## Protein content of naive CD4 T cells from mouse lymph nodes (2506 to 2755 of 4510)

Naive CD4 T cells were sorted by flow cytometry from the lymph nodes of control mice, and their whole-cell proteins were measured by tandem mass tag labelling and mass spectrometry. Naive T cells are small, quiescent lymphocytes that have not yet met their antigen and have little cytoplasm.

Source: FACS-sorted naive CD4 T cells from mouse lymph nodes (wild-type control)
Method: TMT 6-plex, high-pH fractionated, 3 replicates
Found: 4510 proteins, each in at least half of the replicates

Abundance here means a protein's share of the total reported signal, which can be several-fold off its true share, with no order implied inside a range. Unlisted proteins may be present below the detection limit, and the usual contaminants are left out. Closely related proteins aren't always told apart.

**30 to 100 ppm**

| Gene name | Accession | Description |
| --- | --- | --- |
| Aaas | P58742 | Aladin |
| Abi1 | Q8CBW3 | Abl interactor 1 |
| Abt1 | Q9QYL7 | Activator of basal transcription 1 |
| Acbd3 | Q8BMP6 | Golgi resident protein GCP60 |
| Accs | A2AIG8 | 1-aminocyclopropane-1-carboxylate synthase-like protein 1 |
| Adam17 | Q9Z0F8 | Disintegrin and metalloproteinase domain-containing protein 17 |
| Adpgk | Q8VDL4 | ADP-dependent glucokinase |
| Agap3 | Q8VHH5 | Arf-GAP with GTPase, ANK repeat and PH domain-containing protein 3 |
| Akr1c13 | Q8VC28 | Aldo-keto reductase family 1 member C13 |
| Akt1/Akt3 | P31750 | RAC-alpha serine/threonine-protein kinase |
| Ano10 | Q8BH79 | Anoctamin-10 |
| Anxa4 | P97429 | Annexin A4 |
| Arhgef7 | Q9ES28 | Rho guanine nucleotide exchange factor 7 |
| Arih2 | Q9Z1K6 | E3 ubiquitin-protein ligase ARIH2 |
| Atad1 | Q9D5T0 | Outer mitochondrial transmembrane helix translocase |
| Atp11a | P98197 | Phospholipid-transporting ATPase IH |
| Atp11c | Q9QZW0 | Phospholipid-transporting ATPase 11C |
| Atp2c1 | Q80XR2 | Calcium-transporting ATPase type 2C member 1 |
| Atxn10 | P28658 | Ataxin-10 |
| Bcas3 | Q8CCN5 | BCAS3 microtubule associated cell migration factor |
| Bnip1 | Q6QD59 | Vesicle transport protein SEC20 |
| Bpgm | P15327 | Bisphosphoglycerate mutase |
| Carnmt1 | Q80UY1 | Carnosine N-methyltransferase |
| Cars1 | Q9ER72 | Cysteine--tRNA ligase, cytoplasmic |
| Ccdc43 | Q9CR29 | Coiled-coil domain-containing protein 43 |
| Cd1d1/Cd1d2 | P11609 | Antigen-presenting glycoprotein CD1d1 |
| Cd37 | Q61470 | Leukocyte antigen CD37 |
| Cep152 | A2AUM9 | Centrosomal protein of 152 kDa |
| Cetn2 | Q9R1K9 | Centrin-2 |
| Cggbp1 | Q8BHG9 | CGG triplet repeat-binding protein 1 |
| Chd7 | A2AJK6 | Chromodomain-helicase-DNA-binding protein 7 |
| Chtop | Q9CY57 | Chromatin target of PRMT1 protein |
| Cic | Q924A2 | Protein capicua homolog |
| Clcn7 | O70496 | H(+)/Cl(-) exchange transporter 7 |
| Cog1 | Q9Z160 | Conserved oligomeric Golgi complex subunit 1 |
| Cops6 | O88545 | COP9 signalosome complex subunit 6 |
| Ctc1 | Q5SUQ9 | CST complex subunit CTC1 |
| Ctsb | P10605 | Cathepsin B |
| Cul4a | Q3TCH7 | Cullin-4A |
| Cwc27 | Q3TKY6 | Spliceosome-associated protein CWC27 homolog |
| Dap3 | Q9ER88 | Small ribosomal subunit protein mS29 |
| Dars2 | Q8BIP0 | Aspartate--tRNA ligase, mitochondrial |
| Dcaf5 | Q80T85 | DDB1- and CUL4-associated factor 5 |
| Ddrgk1 | Q80WW9 | DDRGK domain-containing protein 1 |
| Ddx49 | Q4FZF3 | Probable ATP-dependent RNA helicase DDX49 |
| Dnaaf5 | B9EJR8 | Dynein axonemal assembly factor 5 |
| Dnmt3a | O88508 | DNA (cytosine-5)-methyltransferase 3A |
| Dok1 | P97465 | Docking protein 1 |
| Dph2 | Q9CR25 | 2-(3-amino-3-carboxypropyl)histidine synthase subunit 2 |
| Dph5 | Q9CWQ0 | Diphthine methyl ester synthase |
| Ehmt1 | Q5DW34 | Histone-lysine N-methyltransferase EHMT1 |
| Eif3m | Q99JX4 | Eukaryotic translation initiation factor 3 subunit M |
| Ell | O08856 | RNA polymerase II elongation factor ELL |
| Epc1 | Q8C9X6 | Enhancer of polycomb homolog 1 |
| Eps15l1 | Q60902 | Epidermal growth factor receptor substrate 15-like 1 |
| Erp29 | P57759 | Endoplasmic reticulum resident protein 29 |
| Exoc3 | Q6KAR6 | Exocyst complex component 3 |
| Exoc6b | A6H5Z3 | Exocyst complex component 6B |
| Fadd | Q61160 | FAS-associated death domain protein |
| Fbxl20 | Q9CZV8 | F-box/LRR-repeat protein 20 |
| Fbxo3 | Q9DC63 | F-box only protein 3 |
| Fbxo6 | Q9QZN4 | F-box only protein 6 |
| Fcho1 | Q8K285 | F-BAR domain only protein 1 |
| Fchsd1 | Q6PFY1 | F-BAR and double SH3 domains protein 1 |
| Flot1 | O08917 | Flotillin-1 |
| Fmo5 | P97872 | Flavin-containing monooxygenase 5 |
| G3bp2 | P97379 | Ras GTPase-activating protein-binding protein 2 |
| Gabpb2 | P81069 | GA-binding protein subunit beta-2 |
| Gale | Q8R059 | UDP-glucose 4-epimerase |
| Gemin5 | Q8BX17 | Gem-associated protein 5 |
| Glipr2 | Q9CYL5 | Golgi-associated plant pathogenesis-related protein 1 |
| Gnb1 | P62874 | Guanine nucleotide-binding protein G(I)/G(S)/G(T) subunit beta-1 |
| Gpcpd1 | Q8C0L9 | Glycerophosphocholine phosphodiesterase GPCPD1 |
| Gsr | P47791 | Glutathione reductase, mitochondrial |
| Gtf2h2 | Q9JIB4 | General transcription factor IIH subunit 2 |
| Gtpbp3 | Q923K4 | 5-taurinomethyluridine-[tRNA] synthase subunit GTPB3, mitochondrial |
| H2-Ab1 | P14483 | H-2 class II histocompatibility antigen, A beta chain |
| Hdac1 | O09106 | Histone deacetylase 1 |
| Helz | Q6DFV5 | Probable helicase with zinc finger domain |
| Hgsnat | Q3UDW8 | Heparan-alpha-glucosaminide N-acetyltransferase |
| Hid1 | Q8R1F6 | Protein HID1 |
| Hps6 | Q8BLY7 | BLOC-2 complex member HPS6 |
| Hsd17b8 | P50171 | (3R)-3-hydroxyacyl-CoA dehydrogenase |
| Ice1 | E9Q286 | Little elongation complex subunit 1 |
| Ifit3 | Q64345 | Interferon-induced protein with tetratricopeptide repeats 3 |
| Ifrd1 | P19182 | Interferon-related developmental regulator 1 |
| Ikbkg | O88522 | NF-kappa-B essential modulator |
| Ikzf5 | Q8BU00 | Zinc finger protein Pegasus |
| Il2rg | P34902 | Cytokine receptor common subunit gamma |
| Inf2 | Q0GNC1 | Inverted formin-2 |
| Ing1 | Q9QXV3 | Inhibitor of growth protein 1 |
| Itga4 | Q00651 | Integrin alpha-4 |
| Kansl1 | Q80TG1 | KAT8 regulatory NSL complex subunit 1 |
| Kdm1a | Q6ZQ88 | Lysine-specific histone demethylase 1A |
| Kdm3b | Q6ZPY7 | Lysine-specific demethylase 3B |
| Khdrbs1 | Q60749 | KH domain-containing, RNA-binding, signal transduction-associated protein 1 |
| Klf2 | Q60843 | Krueppel-like factor 2 |
| Ldb1 | P70662 | LIM domain-binding protein 1 |
| Leo1 | Q5XJE5 | RNA polymerase-associated protein LEO1 |
| Llgl1 | Q80Y17 | Lethal(2) giant larvae protein homolog 1 |
| Lmf1 | Q3U3R4 | Lipase maturation factor 1 |
| Lonp2 | Q9DBN5 | Lon protease homolog 2, peroxisomal |
| Ly75 | Q60767 | Lymphocyte antigen 75 |
| Macrod1 | Q922B1 | ADP-ribose glycohydrolase MACROD1 |
| Map7d1 | A2AJI0 | MAP7 domain-containing protein 1 |
| Mapk9 | Q9WTU6 | Mitogen-activated protein kinase 9 |
| Mau2 | Q9D2X5 | MAU2 chromatid cohesion factor homolog |
| Mbd6 | Q3TY92 | Methyl-CpG-binding domain protein 6 |
| Meaf6 | Q2VPQ9 | Chromatin modification-related protein MEAF6 |
| Med18 | Q9CZ82 | Mediator of RNA polymerase II transcription subunit 18 |
| Memo1 | Q91VH6 | Protein MEMO1 |
| Mphosph8 | Q3TYA6 | M-phase phosphoprotein 8 |
| Mrpl13 | Q9D1P0 | Large ribosomal subunit protein uL13m |
| Mrps21 | P58059 | Small ribosomal subunit protein bS21m |
| Mtarc2 | Q922Q1 | Mitochondrial amidoxime reducing component 2 |
| Mtpap | Q9D0D3 | Poly(A) RNA polymerase, mitochondrial |
| Mvd | Q99JF5 | Diphosphomevalonate decarboxylase |
| Nabp1 | Q8BGW5 | SOSS complex subunit B2 |
| Nadk2 | Q8C5H8 | NAD kinase 2, mitochondrial |
| Napa | Q9DB05 | Alpha-soluble NSF attachment protein |
| Nck1 | Q99M51 | SH2/SH3 adapter protein Nck1 |
| Nckap5l | Q6GQX2 | Nck-associated protein 5-like |
| Ncln | Q8VCM8 | BOS complex subunit NCLN |
| Ndufb7 | Q9CR61 | NADH dehydrogenase [ubiquinone] 1 beta subcomplex subunit 7 |
| Nedd9 | O35177 | Enhancer of filamentation 1 |
| Nelfa | Q8BG30 | Negative elongation factor A |
| Nelfe | P19426 | Negative elongation factor E |
| Nemp2 | Q8CB65 | Nuclear envelope integral membrane protein 2 |
| Nfyb | P63139 | Nuclear transcription factor Y subunit beta |
| Nipsnap3b | Q9CQE1 | Protein NipSnap homolog 3B |
| Noc3l | Q8VI84 | Nucleolar complex protein 3 homolog |
| Nol9 | Q3TZX8 | Polynucleotide 5'-hydroxyl-kinase NOL9 |
| Nsmce2 | Q91VT1 | E3 SUMO-protein ligase NSE2 |
| Nudt3 | Q9JI46 | Diphosphoinositol polyphosphate phosphohydrolase 1 |
| Ociad1 | Q9CRD0 | OCIA domain-containing protein 1 |
| Pals2 | Q9JLB0 | Protein PALS2 |
| Pan2 | Q8BGF7 | PAN2-PAN3 deadenylation complex catalytic subunit Pan2 |
| Pan3 | Q640Q5 | PAN2-PAN3 deadenylation complex subunit Pan3 |
| Paxbp1 | P58501 | PAX3- and PAX7-binding protein 1 |
| Pdcd6 | P12815 | Programmed cell death protein 6 |
| Pdcl3 | Q8BVF2 | Phosducin-like protein 3 |
| Pde2a | Q922S4 | cGMP-dependent 3',5'-cyclic phosphodiesterase |
| Pex5 | O09012 | Peroxisomal targeting signal 1 receptor |
| Phf14 | Q9D4H9 | PHD finger protein 14 |
| Pigk | Q9CXY9 | GPI-anchor transamidase |
| Pola2 | P33611 | DNA polymerase alpha subunit B |
| Ppil2 | Q9D787 | RING-type E3 ubiquitin-protein ligase PPIL2 |
| Ppm1b | P36993 | Protein phosphatase 1B |
| Ppp2r5c | Q60996 | Serine/threonine-protein phosphatase 2A 56 kDa regulatory subunit gamma isoform |
| Ppp4r1 | Q8K2V1 | Serine/threonine-protein phosphatase 4 regulatory subunit 1 |
| Pptc7 | Q6NVE9 | Protein phosphatase PTC7 homolog |
| Prkch | P23298 | Protein kinase C eta type |
| Psmb2 | Q9R1P3 | Proteasome subunit beta type-2 |
| Ptpra | P18052 | Receptor-type tyrosine-protein phosphatase alpha |
| Pum1 | Q80U78 | Pumilio homolog 1 |
| Pus10 | Q9D3U0 | tRNA pseudouridine synthase Pus10 |
| Pus3 | Q9JI38 | tRNA pseudouridine(38/39) synthase |
| Pycr2 | Q922Q4 | Pyrroline-5-carboxylate reductase 2 |
| Rab27a | Q9ERI2 | Ras-related protein Rab-27A |
| Ralbp1 | Q62172 | RalA-binding protein 1 |
| Rbbp6 | P97868 | E3 ubiquitin-protein ligase RBBP6 |
| Rbm12b1/Rbm12b2 | Q80YR9 | RNA-binding protein 12B-A |
| Rbm34 | Q8C5L7 | RNA-binding protein 34 |
| Rbm42 | Q91V81 | RNA-binding protein 42 |
| Rcl1 | Q9JJT0 | RNA 3'-terminal phosphate cyclase-like protein |
| Rcn1 | Q05186 | Reticulocalbin-1 |
| Rcn2 | Q8BP92 | Reticulocalbin-2 |
| Reep4 | Q8K072 | Receptor expression-enhancing protein 4 |
| Resf1 | Q5DTW7 | Retroelement silencing factor 1 |
| Rgs3 | Q9DC04 | Regulator of G-protein signaling 3 |
| Rhot1 | Q8BG51 | Mitochondrial Rho GTPase 1 |
| Rhot2 | Q8JZN7 | Mitochondrial Rho GTPase 2 |
| Rpl7l1 | Q9D8M4 | Large ribosomal subunit protein uL30-like 1 |
| Rprd2 | Q6NXI6 | Regulation of nuclear pre-mRNA domain-containing protein 2 |
| Rreb1 | Q3UH06 | Ras-responsive element-binding protein 1 |
| Rrm1 | P07742 | Ribonucleoside-diphosphate reductase large subunit |
| Rrp8 | Q9DB85 | Ribosomal RNA-processing protein 8 |
| Samd9l | Q69Z37 | Sterile alpha motif domain-containing protein 9-like |
| Selenbp2/Selenbp1 | Q63836 | Selenium-binding protein 2 |
| Serpinb6 | Q60854 | Serpin B6 |
| Sh2d3c | Q9QZS8 | SH2 domain-containing protein 3C |
| Sh3glb1 | Q9JK48 | Endophilin-B1 |
| Sigirr | Q9JLZ8 | Single Ig IL-1-related receptor |
| Sik3 | Q6P4S6 | Serine/threonine-protein kinase SIK3 |
| Slc25a20 | Q9Z2Z6 | Mitochondrial carnitine/acylcarnitine carrier protein |
| Slc35e1 | Q8CD26 | Solute carrier family 35 member E1 |
| Slc44a2 | Q8BY89 | Choline transporter-like protein 2 |
| Slmap | Q3URD3 | Sarcolemmal membrane-associated protein |
| Smad4 | P97471 | Mothers against decapentaplegic homolog 4 |
| Smap1 | Q91VZ6 | Stromal membrane-associated protein 1 |
| Snrpd1 | P62315 | Small nuclear ribonucleoprotein Sm D1 |
| Snx15 | Q91WE1 | Sorting nexin-15 |
| Spg11 | Q3UHA3 | Spatacsin |
| Srd5a3 | Q9WUP4 | Polyprenal reductase |
| Srrm1 | Q52KI8 | Serine/arginine repetitive matrix protein 1 |
| Ssu72 | Q9CY97 | RNA polymerase II subunit A C-terminal domain phosphatase SSU72 |
| Syf2 | Q9D198 | Pre-mRNA-splicing factor SYF2 |
| Synj2bp | Q9D6K5 | Synaptojanin-2-binding protein |
| Synm | Q70IV5 | Synemin |
| Tab1 | Q8CF89 | TGF-beta-activated kinase 1 and MAP3K7-binding protein 1 |
| Tbc1d5 | Q80XQ2 | TBC1 domain family member 5 |
| Tdrd3 | Q91W18 | Tudor domain-containing protein 3 |
| Thoc6 | Q5U4D9 | THO complex subunit 6 homolog |
| Timm29 | Q8BGX2 | Mitochondrial import inner membrane translocase subunit Tim29 |
| Tkfc | Q8VC30 | Triokinase/FMN cyclase |
| Tmem201 | A2A8U2 | Transmembrane protein 201 |
| Tmem214 | Q8BM55 | Transmembrane protein 214 |
| Tnfaip8 | Q921Z5 | Tumor necrosis factor alpha-induced protein 8 |
| Top2a | Q01320 | DNA topoisomerase 2-alpha |
| Top3b | Q9Z321 | DNA topoisomerase 3-beta-1 |
| Trabd | Q99JY4 | TraB domain-containing protein |
| Traf2 | P39429 | TNF receptor-associated factor 2 |
| Trappc14 | Q3UTZ3 | Trafficking protein particle complex subunit 14 |
| Trim25 | Q61510 | E3 ubiquitin/ISG15 ligase TRIM25 |
| Trub2 | Q91WG3 | Pseudouridylate synthase TRUB2, mitochondrial |
| Tsc1 | Q9EP53 | Hamartin |
| Tsc2 | Q61037 | Tuberin |
| Twf1 | Q91YR1 | Twinfilin-1 |
| Txndc17 | Q9CQM5 | Thioredoxin domain-containing protein 17 |
| Txnl1 | Q8CDN6 | Thioredoxin-like protein 1 |
| Tyk2 | Q9R117 | Non-receptor tyrosine-protein kinase TYK2 |
| U2af1l4 | Q8BGJ9 | Splicing factor U2AF 26 kDa subunit |
| Ubxn6 | Q99PL6 | UBX domain-containing protein 6 |
| Unc119b | Q8C4B4 | Protein unc-119 homolog B |
| Usp16 | Q99LG0 | Ubiquitin carboxyl-terminal hydrolase 16 |
| Usp28 | Q5I043 | Ubiquitin carboxyl-terminal hydrolase 28 |
| Utp23 | Q9CX11 | rRNA-processing protein UTP23 homolog |
| Vars2 | Q3U2A8 | Valine--tRNA ligase, mitochondrial |
| Vcpip1 | Q8CDG3 | Deubiquitinating protein VCPIP1 |
| Vps13a | Q5H8C4 | Intermembrane lipid transfer protein VPS13A |
| Vps16 | Q920Q4 | Vacuolar protein sorting-associated protein 16 homolog |
| Vps26c | O35075 | Vacuolar protein sorting-associated protein 26C |
| Vps72 | Q62481 | Vacuolar protein sorting-associated protein 72 homolog |
| Washc1 | Q8VDD8 | WASH complex subunit 1 |
| Wdr4 | Q9EP82 | tRNA (guanine-N(7)-)-methyltransferase non-catalytic subunit WDR4 |
| Wdr75 | Q3U821 | WD repeat-containing protein 75 |
| Wdr76 | A6PWY4 | WD repeat-containing protein 76 |
| Xpc | P51612 | DNA repair protein complementing XP-C cells homolog |
| Xpnpep3 | B7ZMP1 | Xaa-Pro aminopeptidase 3 |
| Yipf4 | Q8C407 | Protein YIPF4 |
| Zc3h12d | Q8BIY3 | Probable ribonuclease ZC3H12D |
| Zfyve26 | Q5DU37 | Zinc finger FYVE domain-containing protein 26 |
| Zgpat | Q8VDM1 | Zinc finger CCCH-type with G patch domain-containing protein |
| Znf346 | Q9R0B7 | Zinc finger protein 346 |
| Znf512 | Q69Z99 | Zinc finger protein 512 |
| Znf592 | Q8BHZ4 | Zinc finger protein 592 |
| Znf598 | Q80YR4 | E3 ubiquitin-protein ligase ZNF598 |
| Znf622 | Q91VY9 | Cytoplasmic 60S subunit biogenesis factor ZNF622 |
| Znf830 | Q8R1N0 | Zinc finger protein 830 |
| Zyx | Q62523 | Zyxin |